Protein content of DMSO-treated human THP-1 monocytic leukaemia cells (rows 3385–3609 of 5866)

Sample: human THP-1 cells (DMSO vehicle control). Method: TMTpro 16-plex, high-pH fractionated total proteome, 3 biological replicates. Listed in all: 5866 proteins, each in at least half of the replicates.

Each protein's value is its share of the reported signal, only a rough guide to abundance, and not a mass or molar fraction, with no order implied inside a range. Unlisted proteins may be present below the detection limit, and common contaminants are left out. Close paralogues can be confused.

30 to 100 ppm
Gene	Protein
AATF	Protein AATF
ABHD10	Palmitoyl-protein thioesterase ABHD10, mitochondrial
ABI1	Abl interactor 1
ACOT11	Acyl-coenzyme A thioesterase 11
ACSF3	Malonate--CoA ligase ACSF3, mitochondrial
ACSS2	Acetyl-coenzyme A synthetase, cytoplasmic
ACTR8	Actin-related protein 8
ADGRL2	Adhesion G protein-coupled receptor L2
ADISSP	Adipose-secreted signaling protein
AFTPH	Aftiphilin
AGPAT2	1-acyl-sn-glycerol-3-phosphate acyltransferase beta
AIDA	Axin interactor, dorsalization-associated protein
ALAD	Delta-aminolevulinic acid dehydratase
ARHGAP30	Rho GTPase-activating protein 30
ARL2	ADP-ribosylation factor-like protein 2
ASDURF	ASNSD1 upstream open reading frame protein
ASL	Argininosuccinate lyase
ATG2A	Autophagy-related protein 2 homolog A
ATP6V1F	V-type proton ATPase subunit F
AZU1	Azurocidin
BCL7B	B-cell CLL/lymphoma 7 protein family member B
BDH1	D-beta-hydroxybutyrate dehydrogenase, mitochondrial
C5orf22	UPF0489 protein C5orf22
CAPN7	Calpain-7
CARD8	Caspase recruitment domain-containing protein 8
CCDC134	Coiled-coil domain-containing protein 134
CCNK	Cyclin-K
CCS	Copper chaperone for superoxide dismutase
CDCA8	Borealin
CDK9	Cyclin-dependent kinase 9
CDKAL1	Threonylcarbamoyladenosine tRNA methylthiotransferase
CEP131	Centrosomal protein of 131 kDa
CEP55	Centrosomal protein of 55 kDa
CLP1	Polyribonucleotide 5'-hydroxyl-kinase Clp1
CMAS	N-acylneuraminate cytidylyltransferase
COL9A2	Collagen alpha-2(IX) chain
CPSF4	Cleavage and polyadenylation specificity factor subunit 4
CSTF1	Cleavage stimulation factor subunit 1
CTBP2	C-terminal-binding protein 2
CTDP1	RNA polymerase II subunit A C-terminal domain phosphatase
CTNND1	Catenin delta-1
CYBA	Cytochrome b-245 light chain
CYP20A1	Cytochrome P450 20A1
DBN1	Drebrin
DCAF12L1	DDB1- and CUL4-associated factor 12-like protein 1
DCAF7	DDB1- and CUL4-associated factor 7
DCP2	m7GpppN-mRNA hydrolase
DDAH2	Putative hydrolase DDAH2
DDHD2	Triacylglycerol hydrolase DDHD2
DGCR8	Microprocessor complex subunit DGCR8
DNAJA4	DnaJ homolog subfamily A member 4
DOCK7	Dedicator of cytokinesis protein 7
DPH5	Diphthine methyl ester synthase
DUSP23	Dual specificity protein phosphatase 23
DYNC2H1	Cytoplasmic dynein 2 heavy chain 1
EARS2	Nondiscriminating glutamyl-tRNA synthetase EARS2, mitochondrial
EIPR1	EARP and GARP complex-interacting protein 1
ENOPH1	Enolase-phosphatase E1
ENSA	Alpha-endosulfine
ERI1	3'-5' exoribonuclease 1
ERI3	ERI1 exoribonuclease 3
ERLEC1	Endoplasmic reticulum lectin 1
FADS2	Acyl-CoA 6-desaturase
FAM184A	Protein FAM184A
FAM50A	Protein FAM50A
FAM91A1	Protein FAM91A1
FASTKD5	FAST kinase domain-containing protein 5, mitochondrial
FBXL6	F-box/LRR-repeat protein 6
FBXO7	F-box only protein 7
FGD3	FYVE, RhoGEF and PH domain-containing protein 3
FNDC3B	Fibronectin type III domain-containing protein 3B
FUOM	Fucose mutarotase
GALE	UDP-glucose 4-epimerase
GALK2	N-acetylgalactosamine kinase
GAMT	Guanidinoacetate N-methyltransferase
GEMIN2	Gem-associated protein 2
GINS2	DNA replication complex GINS protein PSF2
GPCPD1	Glycerophosphocholine phosphodiesterase GPCPD1
HACD3	Very-long-chain (3R)-3-hydroxyacyl-CoA dehydratase 3
HAUS1	HAUS augmin-like complex subunit 1
HCCS	Holocytochrome c-type synthase
HDHD5	Haloacid dehalogenase-like hydrolase domain-containing 5
HELZ	Probable helicase with zinc finger domain
HIKESHI	Protein Hikeshi
IFI16	Gamma-interferon-inducible protein 16
IKZF1	DNA-binding protein Ikaros
INCENP	Inner centromere protein
INTS5	Integrator complex subunit 5
IREB2	Iron-responsive element-binding protein 2
KATNB1	Katanin p80 WD40 repeat-containing subunit B1
KHDC4	KH homology domain-containing protein 4
KIAA0930	Uncharacterized protein KIAA0930
LENG8	Leukocyte receptor cluster member 8
LEO1	RNA polymerase-associated protein LEO1
LMF2	Lipase maturation factor 2
LMO7	LIM domain only protein 7
LRWD1	Leucine-rich repeat and WD repeat-containing protein 1
LSM14A	Protein LSM14 homolog A
MAP3K7	Mitogen-activated protein kinase kinase kinase 7
MARCKSL1	MARCKS-related protein
MAVS	Mitochondrial antiviral-signaling protein
MECR	Enoyl-[acyl-carrier-protein] reductase, mitochondrial
MED18	Mediator of RNA polymerase II transcription subunit 18
MED20	Mediator of RNA polymerase II transcription subunit 20
MEPCE	7SK snRNA methylphosphate capping enzyme
MICALL1	MICAL-like protein 1
MIF4GD	MIF4G domain-containing protein
MOB3A	MOB kinase activator 3A
MPI	Mannose-6-phosphate isomerase
MRPL10	Large ribosomal subunit protein uL10m
MRPL4	Large ribosomal subunit protein uL4m
MRPL41	Large ribosomal subunit protein mL41
MRPL46	Large ribosomal subunit protein mL46
MRPL49	Large ribosomal subunit protein mL49
MSH3	DNA mismatch repair protein Msh3
MSRA	Mitochondrial peptide methionine sulfoxide reductase
MTARC1	Mitochondrial amidoxime-reducing component 1
MTFR1L	Mitochondrial fission regulator 1-like
MTIF3	Translation initiation factor IF-3, mitochondrial
MVK	Mevalonate kinase
NAGA	Alpha-N-acetylgalactosaminidase
NCAPH2	Condensin-2 complex subunit H2
NCKIPSD	NCK-interacting protein with SH3 domain
NDUFA2	NADH dehydrogenase [ubiquinone] 1 alpha subcomplex subunit 2
NDUFAF2	NADH dehydrogenase [ubiquinone] 1 alpha subcomplex assembly factor 2
NDUFC2	NADH dehydrogenase [ubiquinone] 1 subunit C2
NDUFS8	NADH dehydrogenase [ubiquinone] iron-sulfur protein 8, mitochondrial
NF2	Merlin
NFU1	NFU1 iron-sulfur cluster scaffold homolog, mitochondrial
NFYB	Nuclear transcription factor Y subunit beta
NIP7	60S ribosome subunit biogenesis protein NIP7 homolog
NPM3	Nucleoplasmin-3
OGFRL1	Opioid growth factor receptor-like protein 1
OSTM1	Osteopetrosis-associated transmembrane protein 1
PAG1	Phosphoprotein associated with glycosphingolipid-enriched microdomains 1
PANK2	Pantothenate kinase 2, mitochondrial
PAXX	Protein PAXX
PCLAF	PCNA-associated factor
PCMT1	Protein-L-isoaspartate(D-aspartate) O-methyltransferase
PDHX	Pyruvate dehydrogenase protein X component, mitochondrial
PHF20L1	PHD finger protein 20-like protein 1
PHRF1	PHD and RING finger domain-containing protein 1
PITHD1	PITH domain-containing protein 1
PNO1	RNA-binding protein PNO1
PPP3CB	Serine/threonine-protein phosphatase 2B catalytic subunit beta isoform
PRKRA	Interferon-inducible double-stranded RNA-dependent protein kinase activator A
PRR11	Proline-rich protein 11
PSPH	Phosphoserine phosphatase
PTGR2	Prostaglandin reductase 2
PTPN2	Tyrosine-protein phosphatase non-receptor type 2
PTPN7	Tyrosine-protein phosphatase non-receptor type 7
RAB15	Ras-related protein Rab-15
RAB32	Ras-related protein Rab-32
RBM19	Probable RNA-binding protein 19
RBMXL1	RNA binding motif protein, X-linked-like-1
REXO4	RNA exonuclease 4
RFT1	Man(5)GlcNAc(2)-PP-dolichol translocation protein RFT1
RIN1	Ras and Rab interactor 1
RIOX2	Ribosomal oxygenase 2
RMC1	Regulator of MON1-CCZ1 complex
RMND5A	E3 ubiquitin-protein transferase RMND5A
RNF31	E3 ubiquitin-protein ligase RNF31
RPL37	Large ribosomal subunit protein eL37
RPP40	Ribonuclease P protein subunit p40
RTN4IP1	NAD(P)H oxidoreductase RTN4IP1, mitochondrial
RTTN	Rotatin
RUNX2	Runt-related transcription factor 2
RYBP	RING1 and YY1-binding protein
SAP130	Histone deacetylase complex subunit SAP130
SDHC	Succinate dehydrogenase cytochrome b560 subunit, mitochondrial
SELENOF	Selenoprotein F
SEPSECS	O-phosphoseryl-tRNA(Sec) selenium transferase
SERPINB10	Serpin B10
SGK3	Serine/threonine-protein kinase Sgk3
SHC1	SHC-transforming protein 1
SIRPA	Tyrosine-protein phosphatase non-receptor type substrate 1
SLAIN2	SLAIN motif-containing protein 2
SLC1A4	Neutral amino acid transporter A
SLC25A15	Mitochondrial ornithine transporter 1
SLC25A22	Mitochondrial glutamate carrier 1
SLC35A4	SLC35A4 upstream open reading frame protein
SLC39A14	Metal cation symporter ZIP14
SLC43A3	Equilibrative nucleobase transporter 1
SMAD2	Mothers against decapentaplegic homolog 2
SMYD3	Histone-lysine N-methyltransferase SMYD3
SRR	Serine racemase
SSU72	RNA polymerase II subunit A C-terminal domain phosphatase SSU72
STT3B	Dolichyl-diphosphooligosaccharide--protein glycosyltransferase subunit STT3B
STX18	Syntaxin-18
SUDS3	Sin3 histone deacetylase corepressor complex component SDS3
SUPT20H	Transcription factor SPT20 homolog
TAF1	Transcription initiation factor TFIID subunit 1
TAF5	Transcription initiation factor TFIID subunit 5
TAF6	Transcription initiation factor TFIID subunit 6
TAF9	Transcription initiation factor TFIID subunit 9
TAP1	Antigen peptide transporter 1
TAPBP	Tapasin
TJAP1	Tight junction-associated protein 1
TMED8	Protein TMED8
TMEM223	Transmembrane protein 223
TMEM33	Transmembrane protein 33
TMX2	Thioredoxin-related transmembrane protein 2
TOLLIP	Toll-interacting protein
TSPO	Translocator protein
TUBG1	Tubulin gamma-1 chain
TXN2	Thioredoxin, mitochondrial
UBL4A	Ubiquitin-like protein 4A
USP36	Ubiquitin carboxyl-terminal hydrolase 36
UTP18	U3 small nucleolar RNA-associated protein 18 homolog
VPS25	Vacuolar protein-sorting-associated protein 25
VPS51	Vacuolar protein sorting-associated protein 51 homolog
WASHC2C	WASH complex subunit 2C
WDR45B	WD repeat domain phosphoinositide-interacting protein 3
WDR55	WD repeat-containing protein 55
WDR74	WD repeat-containing protein 74
WDR83	WD repeat domain-containing protein 83
WRN	Bifunctional 3'-5' exonuclease/ATP-dependent helicase WRN
XPO6	Exportin-6
YY1AP1	YY1-associated protein 1
ZC3H7A	Zinc finger CCCH domain-containing protein 7A
ZC3HAV1L	Zinc finger CCCH-type antiviral protein 1-like
ZFAND6	AN1-type zinc finger protein 6
ZNF516	Zinc finger protein 516
ZNF670	Zinc finger protein 670
ZNF830	Zinc finger protein 830